Title: Polar primary metabolites in shoots of hydroponic barley seedlings under control and abiotic stress conditions

Barley seedlings were grown hydroponically to the two-leaf stage, had their endosperm removed, and were then kept for twenty days either in control solution or under abiotic stress. The stresses were PEG-induced drought, salt, aluminium or cadmium exposure, or withdrawal of nitrogen, phosphorus or potassium. Methanol-extracted polar metabolites were derivatized and measured by gas chromatography–mass spectrometry, and this page treats the control and stressed plants together as a single material.

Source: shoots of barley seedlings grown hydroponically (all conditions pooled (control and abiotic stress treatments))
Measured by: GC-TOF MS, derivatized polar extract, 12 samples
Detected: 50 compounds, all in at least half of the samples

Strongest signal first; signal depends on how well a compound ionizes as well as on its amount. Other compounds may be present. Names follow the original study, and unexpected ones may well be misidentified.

Sucrose; Citric acid; Glucose; Proline; Aspartic acid; Serine; Malic acid; Fructose; Glutamic acid; Raffinose.
Asparagine; GABA; Threonine; Galactose; Glycerol; Glycerol 3-phosphate; myo-Inositol; Phenylalanine; Galactosylglycerol; Lysine.
Glycine; Stearic acid; Xylose; Ascorbic acid; Leucine; Glutamine; Isoleucine; Succinic acid; Galactinol; Quinic acid.
Pentonic acid; Tryptophan; beta-Alanine; Glucose 6-phosphate; Pipecolic acid; Mannose 6-phosphate; Glucuronic acid; Glyceric acid; Serotonin; Tyrosine.
2-Oxoglutaric acid; Mannitol; Cysteine; Putrescine; Aconitic acid; Shikimic acid; Maltose; Glucopyranose; Fumaric acid; Homoserine.

Sucrose leads the list, and glucose and fructose also rank high, as expected for photosynthesizing shoots. Citric and malic acids and the amino acids proline, aspartate, serine and glutamate are also prominent. Because stressed plants are pooled with controls, stress-responsive compounds such as proline and raffinose may rank higher than they would in unstressed seedlings.